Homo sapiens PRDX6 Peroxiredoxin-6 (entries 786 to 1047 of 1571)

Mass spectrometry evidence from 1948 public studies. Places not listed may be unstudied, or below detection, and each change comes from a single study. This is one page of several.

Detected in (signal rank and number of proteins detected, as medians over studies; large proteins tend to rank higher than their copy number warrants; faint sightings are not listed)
- lung airway cells [#220 of 1500 (1 study)]
- SNU-C5 cells (Homo sapiens with Escherichia coli) [#540 of 9100 (1 study)]
- ileum [#330 of 3500 (1 study)]
- activated CD4+ T cells [#330 of 3400 (1 study)]
- MEL202 R625G-DEG cells [#500 of 7900 (1 study)]
- 92-1 cells [#310 of 2900 (1 study)]
- renal proximal tubular epithelial cells (Homo sapiens with BK polyomavirus) [#490 of 7500 (1 study)]
- Huh7 cells (Homo sapiens with SARS coronavirus) [#460 of 6500 (1 study)]
- iPSC-derived neural stem cells (Homo sapiens with Zika virus) [#220 of 1500 (1 study)]
- skin dermal-epidermal junction [#170 of 920 (1 study)]
- uterosacral ligament [#170 of 870 (1 study)]
- 1BR3-hTERT cells [#490 of 7400 (1 study)]
- iPSC-derived neuronal cells [#500 of 7600 (1 study)]
- SU.86.86 cells [#510 of 7900 (1 study)]
- saliva [#160 of 740 (13 studies, middle half 140 to 200)]
- dorsal subventricular zone [#160 of 770 (1 study)]
- UPMM2 cells [#320 of 3000 (1 study)]
- fibroblasts (Homo sapiens with Human betaherpesvirus 5) [#480 of 6900 (1 study)]
- acute myeloid leukemia cells [#380 of 4300 (1 study)]
- ascending colon [#280 of 2300 (1 study)]
- cortical neurons [#270 of 2200 (1 study)]
- oral squamous cell carcinoma [#390 of 4600 (1 study)]
- neurons [#440 of 5800 (1 study)]
- THP-1 macrophages (Homo sapiens with Vaccinia virus) [#500 of 7200 (1 study)]
- Huh7 cells (Homo sapiens with Zika virus) [#250 of 1800 (1 study)]
- HSMM-C3 cells [#380 of 4100 (1 study)]
- MKN cells [#280 of 2200 (1 study)]
- RH36 cells [#380 of 4300 (1 study)]
- SNU-C5 cells [#530 of 8000 (1 study)]
- duodenum [#220 of 1300 (2 studies, 120 to 310)]
- bone marrow stromal stem cells [#360 of 3700 (1 study)]
- inner annulus fibrosus [#180 of 970 (1 study)]
- bone marrow plasma cells [#420 of 4900 (2 studies, 390 to 450)]
- umbilical artery [#140 of 500 (1 study)]
- T cells [#370 of 3700 (7 studies, 130 to 1100)]
- HK-2 cells (Homo sapiens with Severe acute respiratory syndrome coronavirus 2) [#400 of 4300 (1 study)]
- transplanted colon organoids [#420 of 4700 (1 study)]
- urothelial cells [#530 of 7500 (1 study)]
- LN-18 cells [#290 of 2300 (1 study)]
- vertebral bone marrow [#170 of 760 (1 study)]
- sweat [#190 of 920 (2 studies, 180 to 190)]
- urothelial cells (Homo sapiens with BK polyomavirus) [#530 of 7500 (1 study)]
- monocytes [#330 of 2900 (4 studies, 150 to 490)]
- tumor [#490 of 6200 (1 study)]
- naive pluripotent stem cells [#410 of 4300 (1 study)]
- thymus [#340 of 3100 (1 study)]
- appendix [#280 of 2000 (1 study)]
- giant cell tumor of bone cells [#530 of 7000 (1 study)]
- NP/inner annulus fibrosus [#200 of 990 (1 study)]
- Huh7 cells (Homo sapiens with Poliovirus) [#270 of 1800 (1 study)]
- H1975 cells [#350 of 3000 (1 study)]
- KYSE-270 cells [#580 of 8300 (1 study)]
- adipose-derived stem cells [#360 of 3100 (1 study)]
- bronchoalveolar lavage fluid [#280 of 1800 (5 studies, 150 to 390)]
- Huh7 cells (Homo sapiens with Severe acute respiratory syndrome coronavirus 2) [#500 of 5900 (2 studies, 410 to 600)]
- low-grade serous ovarian carcinoma cell lines [#490 of 5500 (1 study)]
- HCC38 cells [#200 of 960 (1 study)]
- HMC3 cells [#590 of 8100 (2 studies, 220 to 960)]
- NUGC cells [#310 of 2200 (1 study)]
- AC16 cells (Homo sapiens with Severe acute respiratory syndrome coronavirus 2) [#440 of 4400 (1 study)]
- cerebellar white matter [#200 of 890 (1 study)]
- ileal surface epithelium [#220 of 1100 (1 study)]
- MUTZ-3 cells [#430 of 4200 (1 study)]
- bladder cancer cell lines [#470 of 4900 (1 study)]
- cerebral thrombus [#160 of 530 (1 study)]
- luminal progenitor cells [#530 of 5800 (1 study)]
- bile duct [#360 of 2800 (2 studies, 230 to 490)]
- vagina (microbial community with Homo sapiens) [#160 of 520 (1 study)]
- alveoli [#260 of 1400 (1 study)]
- naive B cells [#400 of 3300 (2 studies, 260 to 540)]
- circulating osteoprogenitor cells [#370 of 2900 (1 study)]
- MOLT-16 cells [#410 of 3400 (1 study)]
- SW480 and SW620 cells [#430 of 3700 (1 study)]
- WaGa cells (Homo sapiens with Merkel cell polyomavirus) [#460 of 4200 (1 study)]
- frontal lobe [#390 of 3000 (1 study)]
- thoracic aorta [#600 of 6800 (1 study)]
- HFFF2 cells (Homo sapiens with Human betaherpesvirus 5) [#600 of 6800 (1 study)]
- SW1710 cells [#370 of 2500 (1 study)]
- nasal mucosa [#360 of 2400 (2 studies, 94 to 630)]
- nucleus pulposus [#220 of 830 (1 study)]
- placental villi (Homo sapiens with Zika virus) [#420 of 3200 (1 study)]
- UPMM3 cells [#430 of 3200 (1 study)]
- cervix [#160 of 460 (1 study)]
- iPSC-derived neural stem cells [#290 of 1500 (1 study)]
- epithelium overlying fibroblastic foci [#380 of 2500 (1 study)]
- spleen [#430 of 3200 (1 study)]
- brain parenchyma [#180 of 570 (1 study)]
- induced hepatocytes [#590 of 5900 (1 study)]
- Hs 578T cells [#580 of 5600 (2 studies, 310 to 840)]
- metastatic pancreatic ductal adenocarcinoma tumor [#640 of 7000 (1 study)]
- KM12L4a cells [#580 of 5600 (1 study)]
- VM-Cub-1 cells [#380 of 2400 (1 study)]
- intermediate monocytes [#500 of 4100 (1 study)]
- kidney stone [#160 of 400 (1 study)]
- spinal cord [#230 of 820 (1 study)]
- BT12 cells [#390 of 2400 (1 study)]
- PEO1 cells [#650 of 6300 (1 study)]
- mammary epithelial and breast cancer cell lines [#540 of 4300 (1 study)]
- iPSC-derived cortical neurons [#610 of 5500 (2 studies, 110 to 1100)]
- RT-112 cells [#420 of 2600 (2 studies, 390 to 450)]
- follicular fluid [#210 of 590 (2 studies, 83 to 330)]
- exhaled breath condensate (Homo sapiens with Mycobacterium tuberculosis) [#130 of 240 (1 study)]
- low-grade serous ovarian cancer cells [#490 of 3400 (1 study)]
- vertebral bone [#160 of 360 (1 study)]
- HLE-B3 cells [#580 of 4600 (1 study)]
- pleura [#640 of 5500 (1 study)]
- coronary artery [#260 of 880 (1 study)]
- placental villi [#500 of 3200 (1 study)]
- valve interstitial cells [#770 of 7600 (1 study)]
- 1411H cells [#400 of 2100 (1 study)]
- MOLT-4 cells [#660 of 5600 (2 studies, 220 to 1100)]
- glioblastoma stem cells [#480 of 2900 (2 studies, 55 to 910)]
- OMM2.3 cells [#520 of 3300 (1 study)]
- chorionic villi [#300 of 1100 (2 studies, 190 to 420)]
- HEK293T cells (Homo sapiens with Human immunodeficiency virus 1) [#260 of 800 (1 study)]
- distal colon [#360 of 1600 (1 study)]
- CuFi-5 cells [#550 of 3700 (1 study)]
- BPH1 cells [#370 of 1600 (1 study)]
- lymphoblastoid cells [#560 of 3600 (2 studies, 510 to 620)]
- HFE cells [#380 of 1700 (1 study)]
- midbrain organoids [#620 of 4400 (2 studies, 380 to 860)]
- arterial media [#240 of 670 (1 study)]
- Huh7 cells (Homo sapiens with Dengue virus) [#410 of 1800 (1 study)]
- blood serum [#220 of 540 (4 studies, 110 to 280)]
- proximal colon [#380 of 1600 (1 study)]
- TIG-3 cells [#780 of 6700 (1 study)]
- temporal cortex [#660 of 4800 (2 studies, 400 to 920)]
- striatum [#280 of 840 (1 study)]
- NCH82 cells [#500 of 2600 (1 study)]
- cortical plate [#500 of 2600 (1 study)]
- subplate [#280 of 830 (1 study)]
- osteoblasts [#850 of 7100 (1 study)]
- WM989-A6-G3 cells [#170 of 280 (1 study)]
- lymph [#170 of 250 (1 study)]
- intestine [#510 of 2400 (2 studies, 420 to 610)]
- articular cartilage [#270 of 630 (3 studies, 120 to 310)]
- intracranial artery [#230 of 420 (1 study)]
- HSC-6 cells [#640 of 3200 (1 study)]
- gingival crevicular fluid [#340 of 880 (1 study)]
- nasal secretions [#420 of 1400 (1 study)]
- terminal ileum [#460 of 1500 (1 study)]
- urine [#460 of 1500 (9 studies, middle half 370 to 510)]
- melanoma tumor [#620 of 2700 (1 study)]
- HFE145 cells [#580 of 2400 (1 study)]
- OCI cells [#650 of 2900 (1 study)]
- bronchoalveolar lavage fluid (Homo sapiens with Severe acute respiratory syndrome coronavirus 2) [#330 of 720 (1 study)]
- vitreous humor [#290 of 560 (1 study)]
- MKN45 cells [#620 of 2400 (1 study)]
- NUGC-4 cells [#610 of 2300 (1 study)]
- OCI-Ly1 cells [#1100 of 7900 (1 study)]
- skeletal muscle interstitial fluid [#260 of 380 (1 study)]
- 3D bone model [#760 of 3300 (1 study)]
- metastatic tumor [#630 of 2100 (1 study)]
- blood plasma [#320 of 520 (13 studies, middle half 250 to 360)]
- breast milk [#310 of 460 (1 study)]
- proximal tubular epithelial cells [#1100 of 6400 (1 study)]
- embryoid bodies [#1200 of 7200 (1 study)]
- aqueous humor [#450 of 940 (4 studies, 360 to 810)]
- OSU-CLL cells [#430 of 840 (1 study)]
- medulla-derived Silk-Ovarioids [#360 of 580 (1 study)]
- MCF7-TR cells [#560 of 1300 (1 study)]
- small intestine epithelium [#510 of 890 (1 study)]
- SCC-25 cells [#1000 of 3300 (1 study)]
- B cells [#940 of 2900 (3 studies, 500 to 1000)]
- cerebrospinal fluid [#570 of 1000 (10 studies, middle half 340 to 750)]
- dental plaque (microbial community with Homo sapiens) [#920 of 2500 (1 study)]
- gingival epithelial cells [#700 of 1100 (1 study)]
- K029A cells [#1700 of 6600 (1 study)]
- N/TERT-1 keratinocytes [#1700 of 6900 (1 study)]
- NCM460 cells [#800 of 1300 (1 study)]
- CHP-212 cells [#960 of 1900 (1 study)]
- breast cell lines [#1100 of 2300 (1 study)]
- intracellular in epithelial cells (Pseudomonas aeruginosa with Homo sapiens) [#1700 of 4200 (1 study)]
- CHME3 cells [#1700 of 3800 (1 study)]
- MDA-MB-435 cells [#1300 of 2000 (1 study)]
- HBLAK cells [#1600 of 2400 (1 study)]
- iPSC-derived cardioids [#2400 of 4600 (1 study)]

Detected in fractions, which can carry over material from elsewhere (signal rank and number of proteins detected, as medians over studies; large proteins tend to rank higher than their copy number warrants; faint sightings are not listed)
- RT4 cells, amyloid fraction [#13 of 1300 (1 study)]
- U-87 MG cells, extracellular vesicles [#5 of 190 (1 study)]
- retina, lysis buffer extract [#25 of 4400 (1 study)]
- HT-1197 cells, amyloid fraction [#16 of 1500 (1 study)]
- foreskin fibroblasts, cytoplasm [#36 of 5900 (1 study)]
- BJ fibroblasts, protein aggregates [#19 of 1500 (1 study)]
- lung, soluble fraction [#27 of 2300 (1 study)]
- retina, RIPA buffer extract [#45 of 4600 (1 study)]
- HEK293 cells, soluble fraction [#45 of 4300 (1 study)]
- HEK293F cells, cytoplasm [#56 of 5700 (1 study)]
- MIA PaCa-2 cells, soluble fraction [#35 of 2000 (1 study)]
- liver, S9 fraction [#24 of 850 (1 study)]
- fibroblasts, cytosol [#65 of 6100 (1 study)]
- IMR-90 cells, soluble fraction [#71 of 7100 (1 study)]
- fibroblasts, cytosol (Homo sapiens with Murine respirovirus) [#66 of 5900 (1 study)]
- MDA-MB-231 cells, cytosol [#56 of 4200 (1 study)]
- trophectoderm stem cells, extracellular vesicles [#46 of 2300 (1 study)]
- HEK293F cells, cytosol [#53 of 2900 (1 study)]
- lens, urea-insoluble fraction [#20 of 400 (1 study)]
- primary hepatocytes, culture medium [#34 of 870 (1 study)]
- seminal plasma, extracellular vesicles [#55 of 2200 (1 study)]
- spinal cord, synaptoneurosomes [#89 of 5500 (1 study)]
- Caco-2 cells, culture medium [#57 of 2100 (2 studies, 38 to 76)]
- fibroblasts, mitochondria-enriched membranes [#70 of 3100 (1 study)]
- pancreatic ductal adenocarcinoma cells, secretome [#71 of 3100 (1 study)]
- RKO cells, culture medium [#60 of 2200 (1 study)]
- myotubes, culture medium [#69 of 2500 (1 study)]
- LNCaP cells, extracellular vesicles [#86 of 3800 (1 study)]
- HEK293 cells, cytosol [#66 of 2200 (2 studies, 52 to 80)]
- endothelial cells, soluble fraction [#34 of 530 (1 study)]
- pancreatic stellate cells, culture medium [#69 of 2100 (1 study)]
- BEAS-2B cells, cytoplasm [#94 of 3800 (1 study)]
- MEG-01 cells, secretome [#76 of 2300 (1 study)]
- brain, total lysate [#54 of 1100 (1 study)]
- COLO 205 cells, culture medium [#81 of 2200 (1 study)]
- cerebrospinal fluid, extracellular vesicles [#38 of 470 (1 study)]
- MDA-MB-231 cells, sheddome supernatant [#80 of 2100 (1 study)]
- hippocampus, lysis buffer extract [#120 of 4300 (1 study)]
- mesenchymal stromal cells, extracellular vesicles [#84 of 2200 (1 study)]
- JEG-3 cells, extracellular vesicles (Homo sapiens with Zika virus) [#73 of 1600 (1 study)]
- HCT116 cells, culture medium [#89 of 2400 (2 studies, 73 to 100)]
- induced pluripotent stem cells, culture medium [#72 of 1600 (1 study)]
- HD-MB03 cells, nucleus [#91 of 2200 (1 study)]
- substantia nigra, neuromelanin granules [#83 of 1800 (1 study)]
- brain microvascular endothelial cells, culture medium [#81 of 1700 (1 study)]
- adipocytes, culture medium [#79 of 1600 (1 study)]
- MIA PaCa-2 cells, culture medium [#100 of 2600 (2 studies, 61 to 150)]
- frontal cortex, aggregate-depleted supernatant [#81 of 1500 (1 study)]
- liver, RIPA-soluble fraction [#100 of 2200 (1 study)]
- brain white matter, myelin [#150 of 4600 (1 study)]
- HepG2 cells, culture medium [#73 of 1100 (1 study)]
- blood, depleted of abundant proteins [#59 of 710 (1 study)]
- SW480 cells, culture medium [#140 of 3700 (2 studies, 92 to 180)]
- iPSC-derived motor neurons, synaptosomes [#130 of 3300 (1 study)]
- breast cancer cell lines, culture medium [#87 of 1500 (1 study)]
- NB-EBC1 cells, plasma membrane [#160 of 5000 (1 study)]
- prefrontal cortex, large extracellular vesicles [#76 of 1100 (1 study)]
- prostate cancer cells, culture medium [#140 of 3600 (2 studies, 21 to 260)]
- hemodialysis filter membrane eluate, eluate [#78 of 1000 (1 study)]
- U937 cells, culture medium [#110 of 2100 (1 study)]
- engineered vascular tissue, soluble extract [#220 of 8100 (1 study)]
- glioblastoma cells, culture medium [#120 of 2300 (2 studies, 95 to 140)]
- THP-1 cells, culture medium [#110 of 2000 (1 study)]
- iPSC-derived astrocytes, extracellular vesicles [#150 of 3600 (1 study)]
- LS1034 cells, culture medium [#190 of 5700 (1 study)]
- white matter, extracellular vesicles [#150 of 3500 (1 study)]
- JEG-3 cells, extracellular vesicles [#100 of 1600 (1 study)]
- frontal cortex, high-speed pellet [#85 of 1100 (1 study)]
- C-33 A cells, cytoplasm [#120 of 2300 (1 study)]
- HT-29 cells, culture medium [#120 of 2200 (1 study)]
- engineered vascular tissue, ECM-enriched extract (guanidine) [#230 of 7800 (1 study)]
- LoVo cells, culture medium [#120 of 2100 (1 study)]
- amniotic epithelial cells, culture medium [#81 of 890 (1 study)]
- SiHa cells, cytoplasm [#130 of 2200 (1 study)]
- WI-26 fibroblasts, culture medium [#120 of 2000 (1 study)]
- neutrophils, cytosol [#110 of 1500 (1 study)]
- KG-1a cells, SMA-resistant membranes [#150 of 2700 (1 study)]
- HCT116 cells, cytoplasm [#160 of 3000 (2 studies, 110 to 210)]
- H2228 cells, culture medium [#110 of 1300 (1 study)]
- iPSC-derived cardiomyocytes, culture medium [#120 of 1500 (1 study)]
- AGS cells, extracellular vesicles (Homo sapiens with Helicobacter pylori) [#120 of 1600 (1 study)]
- iPSC-derived astrocytes, culture medium [#170 of 3100 (1 study)]
- MDA-MB-468 cells, culture medium [#150 of 2400 (1 study)]
- cancer-associated myofibroblasts, culture medium [#98 of 1000 (1 study)]
- Man-13 embryonic stem cells, culture medium [#150 of 2300 (1 study)]